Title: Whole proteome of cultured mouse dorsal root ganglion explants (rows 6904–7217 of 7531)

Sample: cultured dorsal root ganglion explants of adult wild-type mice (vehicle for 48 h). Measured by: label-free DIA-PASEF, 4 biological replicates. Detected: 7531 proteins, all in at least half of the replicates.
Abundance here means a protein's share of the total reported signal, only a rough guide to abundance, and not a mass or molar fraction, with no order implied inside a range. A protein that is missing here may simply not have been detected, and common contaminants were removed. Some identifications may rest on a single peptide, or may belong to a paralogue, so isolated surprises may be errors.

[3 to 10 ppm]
gene	protein
Aagab	Alpha- and gamma-adaptin-binding protein p34
Abhd5	1-acylglycerol-3-phosphate O-acyltransferase ABHD5
Acss3	Acyl-CoA synthetase short-chain family member 3, mitochondrial
Adal	
Adgra2	Adhesion G protein-coupled receptor A2
Adgrb1	Adhesion G protein-coupled receptor B1
Adgrg6	Adhesion G-protein coupled receptor G6
Adgrl4	Adhesion G protein-coupled receptor L4
Akap1	A-kinase anchor protein 1, mitochondrial
Akr1c13	Aldo-keto reductase family 1 member C13
Amigo2	Amphoterin-induced protein 2
Ammecr1l	AMMECR1-like protein
Angel1	Protein angel homolog 1
Anks1b	Ankyrin repeat and sterile alpha motif domain-containing protein 1B
Ankzf1	tRNA endonuclease ANKZF1
Ap5m1	AP-5 complex subunit mu-1
Aplf	Aprataxin and PNK-like factor
Aqp4	Aquaporin-4
Arhgap18	Rho GTPase-activating protein 18
Arl6ip6	ADP-ribosylation factor-like protein 6-interacting protein 6
Asb3	Ankyrin repeat and SOCS box protein 3
Asphd1	Aspartate beta-hydroxylase domain-containing protein 1
Atat1	Alpha-tubulin N-acetyltransferase 1
Atf3	Cyclic AMP-dependent transcription factor ATF-3
Atg9a	Autophagy-related protein 9A
Atxn1l	Ataxin-1-like
Azi2	5-azacytidine-induced protein 2
Bap18	
Bbs7	BBSome complex member BBS7
Birc2	Baculoviral IAP repeat-containing protein 2
Brd7	Bromodomain-containing protein 7
Ca8	Carbonic anhydrase-related protein
Cacna1a	Voltage-dependent P/Q-type calcium channel subunit alpha-1A
Cacul1	CDK2-associated and cullin domain-containing protein 1
Camk4	Calcium/calmodulin-dependent protein kinase type IV
Casc3	Protein CASC3
Casp12	Caspase-12
Cbll1	E3 ubiquitin-protein ligase Hakai
Ccdc160	Coiled-coil domain-containing protein 160
Ccdc97	Coiled-coil domain-containing protein 97
Ccdc9b	Coiled-coil domain-containing protein 9B
Ccnt1	Cyclin-T1
Cd274	Programmed cell death 1 ligand 1
Cdh15	Cadherin-15
Cdh24	Cadherin-24
Cdk19	Cyclin-dependent kinase 19
Cdk2	Cyclin-dependent kinase 2
Cdk5rap2	CDK5 regulatory subunit-associated protein 2
Cdkn2c	Cyclin-dependent kinase 4 inhibitor C
Cebpb	CCAAT/enhancer-binding protein beta
Cebpz	CCAAT/enhancer-binding protein zeta
Cep43	Centrosomal protein 43
Cgrrf1	Cell growth regulator with RING finger domain protein 1
Chd1	Chromodomain-helicase-DNA-binding protein 1
Chgb	Secretogranin-1
Chic2	Cysteine-rich hydrophobic domain-containing protein 2
Clcf1	Cardiotrophin-like cytokine factor 1
Clmp	CXADR-like membrane protein
Cmss1	Protein CMSS1
Cnnm2	Metal transporter CNNM2
Coil	Coilin
Cpeb3	Cytoplasmic polyadenylation element-binding protein 3
Cpn1	Carboxypeptidase N catalytic chain
Creg1	Protein CREG1
Crls1	Cardiolipin synthase (CMP-forming)
Crtc1	CREB-regulated transcription coactivator 1
Crybb1	Beta-crystallin B1
Ctcf	Transcriptional repressor CTCF
Ctdspl	CTD small phosphatase-like protein
Cyp2u1	Cytochrome P450 2U1
Cys1	Cystin-1
Dapk1	Death-associated protein kinase 1
Dbr1	Lariat debranching enzyme
Dcaf11	DDB1- and CUL4-associated factor 11
Dck	Deoxycytidine kinase
Dcun1d4	DCN1-like protein 4
Dennd2a	DENN domain-containing protein 2A
Dennd2c	DENN domain-containing protein 2C
Dhx8	ATP-dependent RNA helicase DHX8
Dipk1a	Divergent protein kinase domain 1A
Dipk2a	Divergent protein kinase domain 2A
Dnph1	5-hydroxymethyl-dUMP N-hydrolase
Dph7	Diphthine methyltransferase
Dtnbp1	Dysbindin
Eapp	E2F-associated phosphoprotein
Echdc3	Enoyl-CoA hydratase domain-containing protein 3, mitochondrial
Ecm2	Extracellular matrix protein 2
Ehbp1l1	EH domain-binding protein 1-like protein 1
Ehmt1	Histone-lysine N-methyltransferase EHMT1
Eif1ad	Probable RNA-binding protein EIF1AD
Eif2d	Eukaryotic translation initiation factor 2D
Elac1	Zinc phosphodiesterase ELAC protein 1
Elapor1	Endosome/lysosome-associated apoptosis and autophagy regulator 1
Ep400	E1A-binding protein p400
Erbb2	Receptor tyrosine-protein kinase erbB-2
Etfrf1	Electron transfer flavoprotein regulatory factor 1
Eva1b	Protein eva-1 homolog B
Exosc3	Exosome complex component RRP40
Faim2	Protein lifeguard 2
Fap	Prolyl endopeptidase FAP
Fbxo31	F-box only protein 31
Fgd4	FYVE, RhoGEF and PH domain-containing protein 4
Fkbpl	FK506-binding protein-like
Fn3k	Fructosamine-3-kinase
Foxk2	Forkhead box protein K2
Frs2	Fibroblast growth factor receptor substrate 2
Galt	Galactose-1-phosphate uridylyltransferase
Gas2l3	GAS2-like protein 3
Gemin6	Gem-associated protein 6
Glb1l2	Beta-galactosidase-1-like protein 2
Gls2	Glutaminase liver isoform, mitochondrial
Gm10881	
Gp1bb	Platelet glycoprotein Ib beta chain
Gpat3	Glycerol-3-phosphate acyltransferase 3
Gpn3	GPN-loop GTPase 3
Gprin1	G protein-regulated inducer of neurite outgrowth 1
Gtf2h1	General transcription factor IIH subunit 1
Gtf2h3	General transcription factor IIH subunit 3
Gvin1	Interferon-induced very large GTPase 1
Helz	Probable helicase with zinc finger domain
Hfe	Hereditary hemochromatosis protein homolog
Hira	Protein HIRA
Hmg20a	High mobility group protein 20A
Hmga2	High mobility group protein HMGI-C
Hmgn3	High mobility group nucleosome-binding domain-containing protein 3
Hsd11b1	11-beta-hydroxysteroid dehydrogenase 1
Iffo1	Non-homologous end joining factor IFFO1
Ift81	Intraflagellar transport protein 81 homolog
Il11	Interleukin-11
Ints10	Integrator complex subunit 10
Ints8	Integrator complex subunit 8
Irak4	Interleukin-1 receptor-associated kinase 4
Itgb1bp1	Integrin beta-1-binding protein 1
Itprip	Inositol 1,4,5-trisphosphate receptor-interacting protein
Kctd21	BTB/POZ domain-containing protein KCTD21
Kctd5	BTB/POZ domain-containing protein KCTD5
Kifc1	Kinesin-like protein KIFC1
Kin	DNA/RNA-binding protein KIN17
Klhl11	Kelch-like protein 11
Kptn	KICSTOR complex protein kaptin
Ldlrap1	Low density lipoprotein receptor adapter protein 1
Leng8	Leukocyte receptor cluster member 8 homolog
Leprot	Leptin receptor gene-related protein
Lig1	DNA ligase 1
Llph	Protein LLP homolog
Loxl2	Lysyl oxidase homolog 2
Lrch2	Leucine-rich repeat and calponin homology domain-containing protein 2
Lrrtm1	Leucine-rich repeat transmembrane neuronal protein 1
Ly6c1	Lymphocyte antigen 6C1
Ly6h	Lymphocyte antigen 6H
Map3k11	Mitogen-activated protein kinase kinase kinase 11
Mctp2	Multiple C2 and transmembrane domain-containing protein 2
Mettl15	12S rRNA N(4)-cytidine methyltransferase METTL15
Mex3d	RNA-binding protein MEX3D
Mgat3	Beta-1,4-mannosyl-glycoprotein 4-beta-N-acetylglucosaminyltransferase
Mid1	E3 ubiquitin-protein ligase Midline-1
Mlh1	DNA mismatch repair protein Mlh1
Mon1b	Vacuolar fusion protein MON1 homolog B
Mpeg1	Macrophage-expressed gene 1 protein
Mroh2b	Maestro heat-like repeat-containing protein family member 2B
Mrpl33	Large ribosomal subunit protein bL33m
Mrps18c	Small ribosomal subunit protein bS18m
Mthfsd	Methenyltetrahydrofolate synthase domain-containing protein
Mto1	5-taurinomethyluridine-[tRNA] synthase subunit MTO1, mitochondrial
Mtrfr	Mitochondrial translation release factor in rescue
Mup1	Major urinary protein 1
Mybpc3	Myosin-binding protein C, cardiac-type
Myct1	Myc target protein 1
Naa80	N-alpha-acetyltransferase 80
Nab1	NGFI-A-binding protein 1
Nacc2	Nucleus accumbens-associated protein 2
Ncoa1	Nuclear receptor coactivator 1
Ncoa3	Nuclear receptor coactivator 3
Nedd1	Protein NEDD1
Nfatc2ip	NFATC2-interacting protein
Nfkbib	NF-kappa-B inhibitor beta
Nme7	Nucleoside diphosphate kinase homolog 7
Noc4l	Nucleolar complex protein 4 homolog
Nol8	Nucleolar protein 8
Nova1	RNA-binding protein Nova-1
Ntn1	Netrin-1
Nudt17	m7GpppN-mRNA hydrolase NUDT17
Nudt8	Mitochondrial coenzyme A diphosphatase NUDT8
Oaf	Out at first protein homolog
Oas1a	2'-5'-oligoadenylate synthase 1A
Obsl1	Obscurin-like protein 1
Ormdl1	ORM1-like protein 1
Otud3	OTU domain-containing protein 3
P3h3	Prolyl 3-hydroxylase 3
Pagr1a	PAXIP1-associated glutamate-rich protein 1A
Pak3	Serine/threonine-protein kinase PAK 3
Parg	Poly(ADP-ribose) glycohydrolase
Parp14	Protein mono-ADP-ribosyltransferase PARP14
Pbxip1	Pre-B-cell leukemia transcription factor-interacting protein 1
Pcdha10	Protocadherin alpha-10
Pde8b	High affinity cAMP-specific and IBMX-insensitive 3',5'-cyclic phosphodiesterase 8B
Pgam2	Phosphoglycerate mutase 2
Phykpl	5-phosphohydroxy-L-lysine phospho-lyase
Pik3cb	Phosphatidylinositol 4,5-bisphosphate 3-kinase catalytic subunit beta isoform
Pipox	Peroxisomal sarcosine oxidase
Pld4	5'-3' exonuclease PLD4
Plekhg5	Pleckstrin homology domain-containing family G member 5
Plekhh3	Pleckstrin homology domain-containing family H member 3
Pltp	Phospholipid transfer protein
Plxdc1	Plexin domain-containing protein 1
Podn	Podocan
Polg2	DNA polymerase subunit gamma-2
Pon1	Serum paraoxonase/arylesterase 1
Pot1	Protection of telomeres protein 1
Pou4f2	POU domain, class 4, transcription factor 2
Ppp1r14c	Protein phosphatase 1 regulatory subunit 14C
Prkd2	Serine/threonine-protein kinase D2
Prr14	Proline-rich protein 14
Prss23	Serine protease 23
Psen2	Presenilin-2
Pwp2	Periodic tryptophan protein 2 homolog
Pycard	Apoptosis-associated speck-like protein containing a CARD
Rab3a	Ras-related protein Rab-3A
Radil	Ras-associating and dilute domain-containing protein
Rai1	Retinoic acid-induced protein 1
Ralgapa2	Ral GTPase-activating protein subunit alpha-2
Ralgds	Ral guanine nucleotide dissociation stimulator
Rassf2	Ras association domain-containing protein 2
Rbm15b	Putative RNA-binding protein 15B
Rbm33	RNA-binding protein 33
Rcc1l	RCC1-like G exchanging factor-like protein
Rftn1	Raftlin
Rhoq	Rho-related GTP-binding protein RhoQ
Rims1	Regulating synaptic membrane exocytosis protein 1
Ripk3	Receptor-interacting serine/threonine-protein kinase 3
Rpain	RPA-interacting protein
Rsbn1	Lysine-specific demethylase 9
Rtn2	Reticulon-2
Rxrb	Retinoic acid receptor RXR-beta
Ryr3	Ryanodine receptor 3
Samd14	Sterile alpha motif domain-containing protein 14
Sdhaf1	Succinate dehydrogenase assembly factor 1, mitochondrial
Sdk2	Protein sidekick-2
Sema4c	Semaphorin-4C
Sema4d	Semaphorin-4D
Serpina3m	Serine protease inhibitor A3M
Sfrp5	Secreted frizzled-related protein 5
Sin3b	Paired amphipathic helix protein Sin3b
Sirt1	NAD-dependent protein deacetylase sirtuin-1
Slc22a17	Solute carrier family 22 member 17
Slc22a23	Solute carrier family 22 member 23
Slc25a31	ADP/ATP translocase 4
Slc35f2	Solute carrier family 35 member F2
Slc6a1	Sodium- and chloride-dependent GABA transporter 1
Smim4	
Snx25	Sorting nexin-25
Snx30	Sorting nexin-30
Snx8	Sorting nexin-8
Sostdc1	Sclerostin domain-containing protein 1
Sp2	Transcription factor Sp2
Spats1	Spermatogenesis-associated serine-rich protein 1
Sppl2b	Signal peptide peptidase-like 2B
Spry2	Protein sprouty homolog 2
Srr	Serine racemase
Ssh1	Protein phosphatase Slingshot homolog 1
St7	Suppressor of tumorigenicity 7 protein
Stambpl1	AMSH-like protease
Sult1a1	Sulfotransferase 1A1
Syde1	Rho GTPase-activating protein SYDE1
Synpo2	Synaptopodin-2
Tab2	TGF-beta-activated kinase 1 and MAP3K7-binding protein 2
Taf12	Transcription initiation factor TFIID subunit 12
Tafa2	Chemokine-like protein TAFA-2
Tbp	TATA-box-binding protein
Tdg	G/T mismatch-specific thymine DNA glycosylase
Tepsin	AP-4 complex accessory subunit Tepsin
Tgfbr1	TGF-beta receptor type-1
Th	Tyrosine 3-monooxygenase
Tmem106a	Transmembrane protein 106A
Tmem119	Transmembrane protein 119
Tmem186	Transmembrane protein 186
Tmem53	Transmembrane protein 53
Tmem62	Transmembrane protein 62
Tmem67	Meckelin
Tnks	Poly [ADP-ribose] polymerase tankyrase-1
Tnrc6a	Trinucleotide repeat-containing gene 6A protein
Tpst2	Protein-tyrosine sulfotransferase 2
Trak1	Trafficking kinesin-binding protein 1
Trim26	Tripartite motif-containing protein 26
Trim47	E3 ubiquitin-protein ligase TRIM47
Trip6	Thyroid receptor-interacting protein 6
Tspan13	Tetraspanin-13
Ttc28	Tetratricopeptide repeat protein 28
Ttc30b	
Tut1	Speckle targeted PIP5K1A-regulated poly(A) polymerase
Twsg1	Twisted gastrulation protein homolog 1
Txndc16	Thioredoxin domain-containing protein 16
Tysnd1	Peroxisomal leader peptide-processing protease
Ube2b	Ubiquitin-conjugating enzyme E2 B
Ulk1	Serine/threonine-protein kinase ULK1
Usp40	Ubiquitin carboxyl-terminal hydrolase 40
Vav2	Guanine nucleotide exchange factor VAV2
Vav3	Guanine nucleotide exchange factor VAV3
Vps13b	Intermembrane lipid transfer protein VPS13B
Vps37b	Vacuolar protein sorting-associated protein 37B
Wdr19	WD repeat-containing protein 19
Wdr35	WD repeat-containing protein 35
Wdr53	WD repeat-containing protein 53
Wdsub1	WD repeat, SAM and U-box domain-containing protein 1
Wwc2	Protein WWC2
Xaf1	XIAP-associated factor 1
Xirp2	Xin actin-binding repeat-containing protein 2
Yju2	Splicing factor YJU2
Zbtb7a	Zinc finger and BTB domain-containing protein 7A
Zer1	Protein zer-1 homolog
Zfp37	Zinc finger protein 37
Zmynd11	Zinc finger MYND domain-containing protein 11
Znf143	Zinc finger protein 143
Znf366	Zinc finger protein 366